Title: PA 40:2

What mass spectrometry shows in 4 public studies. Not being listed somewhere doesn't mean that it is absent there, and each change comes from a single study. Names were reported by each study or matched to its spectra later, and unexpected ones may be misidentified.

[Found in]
  kidney (Mus musculus)  2 studies
  sciatic nerve (Mus musculus)  2 studies
  blood plasma (Mus musculus)  1 study
  retina (Mus musculus)  1 study
  Neuro2A cells (Mus musculus)  1 study